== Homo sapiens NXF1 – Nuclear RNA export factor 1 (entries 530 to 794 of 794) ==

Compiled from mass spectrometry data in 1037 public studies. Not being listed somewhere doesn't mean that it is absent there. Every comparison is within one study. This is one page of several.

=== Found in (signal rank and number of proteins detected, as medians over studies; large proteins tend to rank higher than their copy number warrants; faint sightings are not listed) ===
SK-N-BE(2)-C cells [#2500 of 4700 (1 study)]
myotubes [#2100 of 3500 (2 studies, 1500 to 2800)]
ACHN cells [#2100 of 3400 (1 study)]
dermal fibroblasts [#2800 of 5800 (6 studies, 1800 to 3900)]
blastocyst [#2800 of 5800 (1 study)]
N/TERT keratinocytes [#2500 of 4700 (1 study)]
glioblastoma primary cells [#2100 of 3200 (1 study)]
melanoma [#3100 of 7300 (3 studies, 3000 to 4300)]
NLF cells [#2200 of 3600 (1 study)]
chronic lymphocytic leukemia cells [#2300 of 3800 (3 studies, 1400 to 2500)]
colon [#2700 of 5600 (2 studies, 2600 to 2900)]
pancreatic tumor epithelium [#2100 of 3200 (1 study)]
cartilage chondrocytes [#2100 of 3100 (1 study)]
olfactory neuroepithelial cells [#2000 of 2900 (1 study)]
blood outgrowth endothelial cells [#3400 of 8300 (1 study)]
HEK293A cells [#2500 of 4400 (1 study)]
brainstem organoids [#2000 of 3000 (1 study)]
BT40 cells [#2600 of 4600 (1 study)]
KGN cells [#2300 of 3800 (2 studies, 2100 to 2500)]
rectal cancer [#2400 of 4000 (1 study)]
ECRF24 cells [#2200 of 3300 (1 study)]
lung adenocarcinoma cells [#3200 of 7100 (2 studies, 1400 to 5100)]
skin organoid epidermis [#3200 of 7100 (1 study)]
iPSC-derived astrocytes [#3200 of 6800 (4 studies, 2600 to 4000)]
induced hepatocytes [#2900 of 5900 (1 study)]
esophagus [#3000 of 5900 (2 studies, 2900 to 3000)]
C3A cells [#2300 of 3400 (1 study)]
exocrine pancreas [#3200 of 6700 (1 study)]
breast [#3100 of 6600 (2 studies, 2100 to 4200)]
RPE1 cells [#2800 of 5100 (2 studies, 2500 to 3000)]
pancreatic stellate cells [#2500 of 4200 (1 study)]
IMR-32 cells [#2200 of 3200 (1 study)]
MUTZ-3 cells [#2500 of 4200 (1 study)]
skeletal muscle myotubes [#2300 of 3300 (1 study)]
iPSC-derived myoblasts [#3000 of 5700 (1 study)]
differentiated neural progenitor cells [#3000 of 5900 (1 study)]
Capan-2 cells [#2800 of 4900 (1 study)]
colorectal adenoma [#3200 of 6300 (2 studies, 2500 to 3800)]
bile duct [#2700 of 4600 (1 study)]
transplanted colon organoids [#2800 of 4700 (1 study)]
craniopharyngioma [#2900 of 5300 (1 study)]
AMO-1 cells [#2900 of 5300 (1 study)]
colon goblet cells [#3400 of 6800 (1 study)]
colon mucosa [#2900 of 4900 (1 study)]
kidney [#3000 of 5200 (2 studies, 2400 to 3500)]
iPSC-derived microglia [#3400 of 6700 (2 studies, 2300 to 4400)]
valve interstitial cells [#3600 of 7600 (1 study)]
left ventricle [#3100 of 5600 (2 studies, 2500 to 3800)]
brain [#3200 of 5700 (2 studies, 3000 to 3300)]
skin fibroblasts [#2700 of 4300 (6 studies, 1600 to 4400)]
hepatocytes [#3000 of 5200 (2 studies, 2800 to 3300)]
pleura [#3100 of 5500 (1 study)]
prostate cancer organoids [#3500 of 7100 (1 study)]
intestinal epithelial cell monolayers [#3100 of 5500 (1 study)]
liver [#3000 of 4800 (8 studies, middle half 2800 to 3100)]
patient-derived glioblastoma cells [#2700 of 4100 (1 study)]
coronary artery smooth muscle cells [#2700 of 4000 (1 study)]
HFF cells infected with parasites (Toxoplasma gondii with Homo sapiens) [#2800 of 4000 (1 study)]
GSC456 glioblastoma stem cells [#3700 of 7000 (1 study)]
RPTEC/TERT1 cells [#2800 of 4000 (1 study)]
synovial fibroblasts [#3400 of 6000 (1 study)]
iPSC-derived midbrain dopaminergic neurons [#3600 of 6800 (2 studies, 2800 to 4400)]
limbal epithelial stem cells [#2800 of 4100 (1 study)]
anterior lens capsule [#3300 of 5500 (1 study)]
tonsil [#3100 of 5000 (1 study)]
adrenal gland [#3700 of 6900 (2 studies, 3400 to 4000)]
jejunal enterocytes [#3500 of 6200 (1 study)]
CD34+ bone marrow cells [#2900 of 4100 (1 study)]
pelvis bone marrow [#3300 of 5500 (1 study)]
pancreatic stroma [#3300 of 5300 (1 study)]
microglia [#3900 of 7200 (1 study)]
liver metastasis [#3900 of 7000 (1 study)]
temporal cortex [#3400 of 5300 (1 study)]
skin [#3300 of 5000 (2 studies, 3000 to 3600)]
jejunal mucosa [#3800 of 6400 (1 study)]
prefrontal cortex [#4400 of 8500 (1 study)]
bone marrow mesenchymal stromal cells [#3700 of 5800 (1 study)]
gingival fibroblasts (Homo sapiens with Human alphaherpesvirus 1) [#3500 of 5200 (1 study)]
kidney tubules [#3500 of 5000 (1 study)]
bronchial epithelial cells [#3600 of 5500 (1 study)]
bronchial epithelial cells (Homo sapiens with Severe acute respiratory syndrome-related coronavirus) [#3600 of 5400 (1 study)]
bronchial epithelial cells (Homo sapiens with Severe acute respiratory syndrome coronavirus 2) [#3600 of 5400 (1 study)]
cholangiocytes [#4300 of 7500 (1 study)]
mammary xenograft tumor (Homo sapiens with Mus musculus) [#4500 of 8100 (1 study)]
hepatic stellate cells [#4100 of 6400 (1 study)]
intestinal organoid monolayers (Homo sapiens with microbial community) [#4200 of 6300 (1 study)]
choroid plexus organoids [#4200 of 6300 (1 study)]
thoracic aorta [#4300 of 6800 (1 study)]
exocrine pancreas parenchyma [#4100 of 5900 (1 study)]

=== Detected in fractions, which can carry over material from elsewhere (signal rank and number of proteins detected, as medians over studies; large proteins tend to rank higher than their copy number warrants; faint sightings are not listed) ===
HEK293 cells, chromatin [#260 of 4500 (1 study)]
REH cells, nucleus [#180 of 1400 (1 study)]
RPE1 cells, chromatin [#390 of 4600 (1 study)]
HEK293 cells, polysome fractions 9-10 [#380 of 2900 (1 study)]
Huh7 cells, nucleus [#480 of 4200 (1 study)]
HEK293 cells, polysome fractions 11-20 [#370 of 2300 (1 study)]
Jurkat cells, nucleus [#350 of 1900 (1 study)]
U2OS cells, chromatin [#510 of 3600 (2 studies, 490 to 530)]
HEK293 cells, Sarkosyl-soluble fraction [#500 of 3300 (1 study)]
fibroblasts, nucleus [#730 of 6600 (1 study)]
HCT116 cells, nucleus [#570 of 3700 (2 studies, 510 to 630)]
fibroblasts, nucleus (Homo sapiens with Murine respirovirus) [#790 of 6600 (1 study)]
naive pluripotent stem cells, chromatin [#760 of 5600 (1 study)]
MDA-MB-231 cells, mitochondria [#490 of 2100 (1 study)]
HAP1 cells, nucleus [#540 of 2400 (1 study)]
HEK293F cells, sucrose cushion pellet [#520 of 2000 (1 study)]
HEK293F cells, nucleus [#870 of 5100 (1 study)]
KBM-7 cells, chromatin [#720 of 3200 (1 study)]
MDA-MB-231 cells, nucleus [#870 of 4600 (1 study)]
HEK293 cells, exported nanoparticle-condensate complexes [#660 of 2500 (1 study)]
glioblastoma cells, mitochondria-associated membranes [#1200 of 7500 (1 study)]
foreskin fibroblasts, nucleus [#920 of 4500 (1 study)]
U2OS cells, nucleus [#760 of 3100 (1 study)]
BEAS-2B cells, nucleus [#840 of 3600 (1 study)]
H1299 cells, nuclear inclusions [#900 of 3300 (1 study)]
IMR-90 cells, insoluble fraction [#1400 of 7300 (1 study)]
K562 cells, lysosomes [#1100 of 3700 (1 study)]
HEK293T cells, microsomes [#1400 of 6400 (1 study)]
BLaER1 cells, chromatin [#1400 of 4800 (1 study)]
Huh7 cells, cytoplasm [#1500 of 5700 (1 study)]

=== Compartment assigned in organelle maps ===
nucleus [U2OS cells, NCI-H1975 cells, NCI-H727 cells, Flp-In 293 cells, liver, HEK293 cells, SGBS adipocytes, THP-1 cells, CFBE41o- cells]

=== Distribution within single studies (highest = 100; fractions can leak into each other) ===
induced pluripotent stem cells 100, iPSC-derived endothelial cells 40, HUVEC 36
PH5CH hepatocytes 100, Hep3B cells 90, HepG2 cells 85, HuH-1 cells 78, down to SNU-387 cells 45
PH5CM-LTb1 cells 100, PH5CH-LTm cells 89, PH5CH cells 75, Hep3B cells 68, down to SNU-387 cells 34
fractions of neural stem cells: nucleus 100, whole 41, cytosol 25
fractions of MDA-MB-231 cells: small extracellular vesicles 100, blebbisomes 44, large extracellular vesicles 33, motile vesicles 23

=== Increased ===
human A549 cells | NS1 G184R vs NS1 G184 virus (F103/M106 background) | 1.7× (n=6)
brain microvessels isolated from post-mortem human cortex | development group (neonates and infants) vs children and adults | 2.8× (n=10)
human HAP1 cells | NUP58 hypomorphic mutant clones vs empty vector control, both early passage | 1.3× (n=3)
human HEK293T cells | chronic heat stress 39 °C for 1 day vs 37 °C, wild type | 1.8× (n=3)
human HFF-1 foreskin fibroblasts | HCMV infection (72 h) vs mock, in wild-type cells | 1.6× (n=4)
human HMC3 microglial cells | narciclasine (24 h) vs DMSO | 1.6× (n=3)
human HT-1080 fibrosarcoma cells | elesclomol with CuCl2 vs vehicle (DMSO) | 1.3× (n=3)
day-12 induced neurons derived from human H9 embryonic stem cells | ATG12 knockout vs wild type | 1.4× (n=3)
human induced pluripotent stem cells 201B7 vs human dermal fibroblasts HDF1388 in culture | iPSC 201B7 vs parental dermal fibroblasts | 1.5× (n=3)
human KOLF2.1J iPSCs differentiated into neurons in culture | day 7 of neuronal differentiation vs undifferentiated iPSCs | 1.6× (n=5)
human NGN3-inducible iPSC-derived neurons (NGN3m line) differentiated in culture | day 3 vs day 0 of doxycycline-induced NGN3 differentiation | 1.6× (n=3)
human NGN3-inducible iPSC-derived neurons (NGN3m line) differentiated in culture | day 5 vs day 0 of doxycycline-induced NGN3 differentiation | 2.1× (n=3)
human Ff-I01 iPSCs differentiated into hepatocyte-like cells in 2D culture | day 7 of differentiation vs day 0 iPSCs | 1.5× (n=3)
human Ff-I01 iPSCs differentiated into hepatocyte-like cells in 2D culture | day 9 of differentiation vs day 0 iPSCs | 1.4× (n=3)
human Jurkat T cells | activation for 6 h vs unstimulated | 1.5× (n=3)
liver tissue from patients with hepatocellular carcinoma | hepatocellular carcinoma tumor vs adjacent non-tumor tissue | 3.7× (n=124)
RIPA-soluble protein fraction of human liver tissue | severe alcohol-related hepatitis vs healthy liver | 2.3× (n=11)
RIPA-soluble protein fraction of human liver tissue | alcohol-related cirrhosis vs healthy liver | 3.1× (n=11)
early-stage non-small cell lung cancer tumours | large cell neuroendocrine carcinoma vs adenocarcinoma | 1.4× (n=10)
human MDA-MB-435 cells | CPYPP (10 µM, 24 h) vs untreated | 2× (n=2)
human neuroblastoma cells | CREB knockdown vs control | 2× (n=3)
human PANC-1 pancreatic cancer cells | PRLX-93936 (500 nM, 10 h) vs DMSO | 1.7× (n=3)
human PaTu-8988T pancreatic cancer cells | 5 uM brequinar (24 h) vs DMSO | 2× (n=3)
human RPE1 cells arrested in G1 with palbociclib | palbociclib alone (enlarged) vs palbociclib plus Torin1 for 6 days | 1.4× (n=3)
human SH-SY5Y neuroblastoma cells | retinoic acid (7 days) vs vehicle | 1.8× (n=3)
full-thickness skin biopsies from leg wounds of healthy older adults | 2 days after wounding vs 1 day after wounding | 1.3× (n=14)

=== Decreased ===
primary B cells isolated from human peripheral blood and cultured | EBV infection (28 days) vs uninfected | 1.4× (n=3)
10-week cortical organoids differentiated from human induced pluripotent stem cells vs human induced pluripotent stem cells (UCLiOO017-A-1 line) | cortical organoids (IDMA medium) vs undifferentiated iPSCs | 2.1× (n=3)
human neocortex-derived neuroepithelial stem cell cultures | 60 days of differentiation vs undifferentiated stem cells | 1.8× (n=3)
human neocortex-derived neuroepithelial stem cell cultures | 90 days of differentiation vs undifferentiated stem cells | 2.6× (n=3)
human neocortex-derived neuroepithelial stem cell cultures | 120 days of differentiation vs undifferentiated stem cells | 2.1× (n=2)
urea-soluble insoluble fraction of human HEK293 cells transfected with huntingtin exon 1 constructs | Httex1 72Q-GFP vs GFP alone | 1.6× (n=3)
extracellular vesicles from human HEK-293T cells | TSPAN2 overexpression vs CD63 overexpression | 1.7× (n=3)
CD34-positive hematopoietic stem cells from mobilized peripheral blood of healthy donors, expanded in vitro | 14 days on 2D polystyrene vs day 0 | 1.6× (n=4)
CD34-positive hematopoietic stem cells from mobilized peripheral blood of healthy donors, expanded in vitro | 14 days on 3D PDMS scaffolds vs day 0 | 1.6× (n=4)
human induced pluripotent stem cells undergoing hepatogenic differentiation | day 12 of hepatogenic differentiation vs day 0 undifferentiated | 2× (n=4)
human hTERT RPE-1 retinal pigment epithelial cells | ionizing radiation-induced senescence vs proliferating cells | 2.2× (n=4)
polysomes isolated from human Huh7 cells | poliovirus (3 h) vs mock | 2.5× (n=3)
polysomes isolated from human Huh7 cells | poliovirus (4 h) vs mock | 5.8× (n=3)
human imBMEP-A immortalized bone marrow erythroid progenitor cells | day 7 vs day 0 of differentiation | 4.4× (n=8)
induced hepatocytes differentiated from human iPSCs in culture vs human induced pluripotent stem cells | induced hepatocytes vs iPSCs, both control | 1.8× (n=5)
human hiPSC-derived Ngn2-induced neurons vs human hiPSCs | Ngn2-induced neurons (18 days) vs hiPSCs | 1.7× (n=2)
H9 human embryonic stem cells differentiating into induced neurons by NGN2 induction | day 1 vs day 0 of neuronal differentiation | 1.4× (n=2)
H9 human embryonic stem cells differentiating into induced neurons by NGN2 induction | day 2 vs day 0 of neuronal differentiation | 1.5× (n=2)
H9 human embryonic stem cells differentiating into induced neurons by NGN2 induction | day 4 vs day 0 of neuronal differentiation | 1.8× (n=2)
H9 human embryonic stem cells differentiating into induced neurons by NGN2 induction | day 6 vs day 0 of neuronal differentiation | 1.5× (n=2); this study has 3 more such comparisons
human iPSC-derived cardiomyocytes | day 60 vs day 5 of maturation, wild type | 2.3× (n=3)
human iPSC-derived endothelial cells vs human induced pluripotent stem cells | iPSC-derived endothelial cells (day 21) vs undifferentiated iPSCs | 2.2× (n=3)
human Ff-I01 iPSCs differentiated into hepatocyte-like cells in 2D culture | day 21 of differentiation vs day 0 iPSCs | 1.3× (n=3)
human jejunal enteroids derived from adult stem cells | apical-out suspension culture vs Matrigel culture, both in differentiation medium for 6 days | 2.1× (n=4)
NP-40-soluble proteins of human K562 cells | heat shock (0 h recovery) vs mock shock | 1.6× (n=3)
NP-40-soluble proteins of human K562 cells | heat shock (1 h recovery) vs mock shock | 1.3× (n=3)
NP-40-soluble proteins of human K562 cells | heat shock (2 h recovery) vs mock shock | 1.4× (n=3)
lysosomes isolated by Lyso-IP from human K562 CRISPRi cells (total lysosomal extract) | ATP6V1E1 knockdown vs non-targeting control | 1.9× (n=3)
monocyte-derived myeloid cells from healthy human blood donors vs monocytes from healthy human blood donors | M2 macrophages vs monocytes | 2.6× (n=3)
human MDA-MB-231 breast cancer cells | palbociclib (7 days) vs DMSO, in serum-containing medium | 1.8× (n=2)
human MDA-MB-231 breast cancer cells | palbociclib (7 days) vs DMSO, serum-free medium for the last 24 h | 1.7× (n=3)
serum-free culture medium of human MDA-MB-231 breast cancer cells | palbociclib (7 days) vs DMSO | 1.3× (n=3)
human ReNcell neural stem cells differentiated into neurons | day 8 vs day 0 of neuronal induction, 2D culture | 1.6× (n=2)
human ReNcell neural stem cells differentiated into neurons | day 18 vs day 0 of neuronal induction, 2D culture | 1.6× (n=2)
human THP-1 cells | Semliki Forest virus infection vs mock | 1.8× (n=4)
human WI-38 fibroblast cells | aging vs control | 1.9×

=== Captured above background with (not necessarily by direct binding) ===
RIME pull-downs from human 42D enzalutamide-resistant prostate cancer cells | ARNTL pull-down vs IgG, enzalutamide-resistant 42D cells | 6.7× (n=4)
anti-HA pull-downs from human A549 cells expressing HA-tagged viral proteins | HA-SARS-CoV ORF9b pull-down vs control pull-down | 3.4× (n=4)
StcE E447D mucin pull-downs from human Capan-2 pancreatic cancer cell lysate vs human Capan-2 pancreatic cancer cell lysate | StcE E447D pull-down vs unenriched lysate | 220× (n=3)
co-immunoprecipitates from transfected human cells | IL-12alpha co-IP vs empty vector, both UV-irradiated | 2.7× (n=3)
co-immunoprecipitates from transfected human cells | IL-23alpha co-IP vs empty vector, both UV-irradiated | 3× (n=3)
streptavidin bead pull-downs from lysates of differentiated human KM571 muscle cells | LNA phosphorothioate SSO pull-down vs beads alone | quantified only in LNA SSO (n=3)
streptavidin bead pull-downs from lysates of differentiated human KM571 muscle cells | 2'MOE phosphorothioate SSO pull-down vs beads alone | quantified only in 2'MOE SSO (n=3)
streptavidin bead pull-downs from lysates of differentiated human KM571 muscle cells | tcDNA phosphorothioate SSO pull-down vs beads alone | quantified only in tcDNA SSO (n=3)
streptavidin bead pull-downs from lysates of differentiated human KM571 muscle cells | tcDNA TSB-C1 pull-down vs beads alone | quantified only in tcDNA TSB-C1 (n=3)
streptavidin bead pull-downs from lysates of differentiated human KM571 muscle cells | tcDNA TSB-T3 pull-down vs beads alone | quantified only in tcDNA TSB-T3 (n=3)
streptavidin BioID pull-downs from human HEK293 T-REx Flp-In cells | BirA*-ALKBH5 pull-down vs BirA* alone | quantified only in ALKBH5 bait (n=3)
streptavidin pull-downs of biotinylated proteins from human Flp-In T-REx 293 cells expressing FLAG-TurboID constructs | FLAG-TurboID-UPF1 vs FLAG-TurboID alone, in SMG7 knockout cells with SMG5 knockdown | quantified only in UPF1 KO+SMG5 KD (n=3)
BioID proximity-labeling pull-downs from human Flp-In T-REx 293 cells | BirA-ADAR1 p110 vs BirA-GFP, both poly(I:C) treated | quantified only in p110 poly(I:C) (n=3)
lncRNA RAP-MS pull-downs from human foreskin fibroblasts lytically infected with HCMV Toledo | RNA1.2 sense probe vs antisense probe | quantified only in RNA1.2 sense (n=2)
lncRNA RAP-MS pull-downs from human foreskin fibroblasts lytically infected with HCMV Toledo | RNA4.9 sense probe vs antisense probe | quantified only in RNA4.9 sense (n=2)
anti-HA pull-downs from formaldehyde-crosslinked human HAP1 cells | SRBD1-HA pull-down vs parental cells without HA tag | 3.3× (n=4)
anti-GFP pull-downs from human HCT116 cells | TSR1-GFP pull-down vs untagged control | 3.8× (n=3)
anti-GFP pull-downs from human HEK293 cells expressing ZCCHC4-GFP vs anti-GFP pull-downs from human HEK293 cells expressing GFP | ZCCHC4-GFP pull-down vs GFP alone | 3.4× (n=6)
GFP-Trap pull-downs from human HEK-293 T-REx Flp-In cells | GFP-METTL9 pull-down vs GFP alone | quantified only in GFP-METTL9 (n=3)
GFP-Trap pull-downs from human HEK293 cells overexpressing EGFP-tagged constructs | EGFP-MAST1 truncation mast27 pull-down vs EGFP alone | 14× (n=3)
anti-FLAG pull-downs from human HEK-293 cells | full-length MAGOH pull-down vs anti-FLAG control | quantified only in MAGOH full length (n=3)
pull-downs with recombinant K57A-Rlig1 from lysates of human HEK293 Rlig1-knockout cells vs pull-downs with beads alone from lysates of human HEK293 Rlig1-knockout cells | K57A-Rlig1 pull-down vs bead control, unstressed cells | 4.4× (n=3)
pull-downs with recombinant K57A-Rlig1 from lysates of human HEK293 Rlig1-knockout cells vs pull-downs with beads alone from lysates of human HEK293 Rlig1-knockout cells | K57A-Rlig1 pull-down vs bead control, menadione-treated cells | 2.8× (n=3)
anti-GFP co-IPs from human HEK293T cells expressing eGFP-tagged proteins | wild-type eGFP-FUS co-IP vs FLAG-eGFP control co-IP | quantified only in WT FUS (n=3)
anti-GFP co-IPs from human HEK293T cells expressing eGFP-tagged proteins | P525L eGFP-FUS co-IP vs FLAG-eGFP control co-IP | quantified only in P525L FUS (n=3)
streptavidin pull-downs from human HEK293T cells transiently expressing BirA* fusion proteins | BirA*-LSD1 pull-down vs BirA*-NLS | 2.6× (n=3)
streptavidin pull-downs from human HEK293T cells transiently expressing BirA* fusion proteins | HDAC1-BirA* pull-down vs BirA*-NLS | 2.8× (n=3)
streptavidin pull-downs from human HEK293T cells transiently expressing BirA* fusion proteins | BirA*-CoREST1 pull-down vs BirA*-NLS | 2.1× (n=3)
streptavidin pull-downs of biotinylated proteins from human HEK293T cells | N-terminal BirA-PAX3-FOXO1 proximity labelling vs BirA alone | 3.8× (n=4)
human 293T cells | organic solvent extraction of cross-linked nucleic acid-protein complexes vs total cell lysate | 5.2× (n=3)
anti-GFP chromatin pull-downs from human HEK293T cells with doxycycline-induced GFP-tagged protein | ZBTB11-GFP pull-down vs GFP alone | quantified only in ZBTB11-GFP (n=2)
anti-GFP chromatin pull-downs from human HEK293T cells with doxycycline-induced GFP-tagged protein | ZBTB7A-GFP pull-down vs GFP alone | quantified only in ZBTB7A-GFP (n=2)
anti-FLAG pull-downs from human HEK293T cells transfected with N-terminal Strep-Flag-tagged constructs | CEP70 CC1-2 fragment pull-down vs RAF1 control pull-down | quantified only in CEP70 CC1-2 (n=6)
streptavidin pull-downs of biotinylated proteins from live human HEK293T cells expressing APEX2 constructs | APEX2-lamin A fusion vs free APEX2 | 2.6× (n=4)
ChIP pull-downs of crosslinked chromatin from human Jurkat cells | MYB ChIP vs IgG ChIP, both DMSO-treated | 2.9× (n=4)
StcE E447D mucin pull-downs from human K562 leukemia cell lysate vs human K562 leukemia cell lysate | StcE E447D pull-down vs unenriched lysate | 12× (n=3)
RIME pull-downs from human LNCaP prostate cancer cells | ARNTL pull-down vs IgG, cells in FBS | 3.5× (n=4)
RIME pull-downs from human LNCaP prostate cancer cells | ARNTL pull-down vs IgG, cells treated with enzalutamide for 48 h | 3.3× (n=4)
RIME pull-downs from human MCF-7 cells | TRIM24 pull-down vs IgG | 3.1× (n=4)
RIME pull-downs from human MCF-7 cells | ERα pull-down vs IgG, both DMSO-treated | 3.8× (n=4)
RIME pull-downs from human MCF-7 cells | ERα pull-down vs IgG, both dTRIM24-treated | 2.8× (n=4)
RIME pull-downs from human MCF7 cells | anti-ER pull-down vs rabbit IgG, both DMSO-treated | 7.9× (n=4)
RIME pull-downs from human MCF7 cells | anti-ER pull-down vs rabbit IgG, both Nutlin-treated | 10× (n=4)
RNA-binding protein eRIC pull-downs from cultured patient-derived human osteosarcoma cells | UV crosslinked vs non-crosslinked | 2.2× (n=8)
StcE E447D mucin pull-downs from human OVCAR-3 ovarian cancer cell lysate vs human OVCAR-3 ovarian cancer cell lysate | StcE E447D pull-down vs unenriched lysate | 16× (n=3)
tandem affinity pull-downs from nuclear extracts of human REH B-cell leukemia cells after 12 h doxycycline induction | DUX4-del50 pull-down vs empty vector pull-down | quantified only in DUX4-del50 (n=3)
StcE E447D mucin pull-downs from human SK-BR-3 breast cancer cell lysate vs human SK-BR-3 breast cancer cell lysate | StcE E447D pull-down vs unenriched lysate | 150× (n=3)
nucleic acid affinity pull-downs from lysates of human THP-1 cells | poly(I:C) vs poly(C) | quantified only in poly(I:C) (n=4)
GFP-Trap pull-downs from human U2OS cells with doxycycline-inducible GFP-FAM111 constructs | GFP-FAM111A wild type with doxycycline vs no doxycycline | 3× (n=3)
anti-GFP pull-downs from human U2OS cells | GFP-TPX2 pull-down vs GFP alone | quantified only in GFP-TPX2 (n=3)
streptavidin pull-downs from human U2OS Flp-In T-REx cells expressing TurboID fusions, induced with tetracycline for 24 h | TurboID-TAp53β pull-down vs TurboID alone | 3.1× (n=3)
streptavidin pull-downs from human U2OS Flp-In T-REx cells expressing TurboID fusions, induced with tetracycline for 24 h | TurboID-TAp53γ pull-down vs TurboID alone | 2.1× (n=3)
streptavidin pull-downs from human U2OS Flp-In T-REx cells expressing TurboID fusions, induced with tetracycline for 24 h | TurboID-Δ133p53α pull-down vs TurboID alone | 2.9× (n=3)
streptavidin pull-downs from human U2OS Flp-In T-REx cells expressing TurboID fusions, induced with tetracycline for 24 h | TurboID-Δ133p53β pull-down vs TurboID alone | 2.3× (n=3)
streptavidin pull-downs of biotinylated proteins from human U87-MG cells expressing doxycycline-induced MX2 constructs with TurboID | MX2-TurboID fusion vs TurboID released from MX2 (T2A control), no interferon | 2.4× (n=4)

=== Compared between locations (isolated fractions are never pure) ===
Homo sapiens | embryonal carcinoma cells vs foreskin fibroblasts | quantified only in EC cells (n=3)
Homo sapiens | cancer-associated fibroblasts vs cancer cell lines | 1.6× lower (n=3)
Homo sapiens CD4+ T cells | nucleus vs cytosol, resting cells | 3.8× higher (n=3)
cortical brain tissue of healthy adult humans | isolated cerebral vessels vs bulk cortical tissue | 3.9× higher (n=4)
Homo sapiens cultured cells | nucleus vs cytoplasm in mock-infected cells | 150× higher (n=4)
laser-capture microdissected formalin-fixed lung tissue from humans | fibroblastic foci vs IPF alveoli | quantified only in IPF alveoli (n=12)
Homo sapiens | foreskin fibroblasts vs H9 embryonic stem cells | 1.5× lower (n=3)
Homo sapiens | foreskin fibroblasts vs HS980 embryonic stem cells | 1.5× lower (n=3)
Homo sapiens foreskin fibroblasts | nuclear vs cytoplasmic fraction, mock-infected | 11× higher (n=3)
Homo sapiens HEK293F cells | nuclear fraction vs cytoplasmic fraction | 9× higher (n=4)
human HEK293T cells expressing cleavable epitope-tagged REEP5 | microsomes vs cell lysate | 1.5× higher (n=3)
Homo sapiens | HUVECs vs iPSCs | 2.7× lower (n=3)
Homo sapiens iPSC-derived cortical neurons | neurites vs somata, wild-type ZNF804A | 2.2× lower (n=5)
sorted cells of the IDH1-mutant astrocytoma-derived line LGG275 after growth factor withdrawal | CD44-negative GLAST-negative oligodendrocyte-like cells vs CD44-positive GLAST-positive astrocyte-like cells | 1.7× higher (n=3)
extracellular vesicles from human MDA-MB-231 breast cancer cells | MoVes vs small EVs | 4.3× lower (n=3)
human neural stem cells | nucleus vs whole cell input | 2.2× higher (n=4)
human neural stem cells | nucleus vs cytosol | 3.9× higher (n=4)
Homo sapiens | SCC-25 cells vs HSC-6 cells | 1.6× lower (n=3)

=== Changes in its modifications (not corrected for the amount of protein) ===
S111 phosphorylation (Q9UBU9): human BL-2 Burkitt lymphoma cells | 30 min anti-IgM stimulation vs unstimulated, both with DMSO solvent | 1.4× lower (n=2)
S111 phosphorylation (Q9UBU9): human PANC-1 pancreatic carcinoma cells | vvDD-IL2 vaccinia virus infection vs mock | 3.7× higher (n=4)
S111 phosphorylation (Q9UBU9): human RPE-1 retinal pigment epithelial cells | DYRK1A(WT)-SFB overexpression vs parental | 1.4× lower (n=4)
S111 phosphorylation (Q9UBU9): human pluripotent stem cells differentiating into cerebral organoids | 4 days vs 0 min of differentiation | 1.7× higher (n=4)
S111 phosphorylation (Q9UBU9): human pluripotent stem cells differentiating into cerebral organoids | 8 days vs 0 min of differentiation | 1.4× higher (n=4)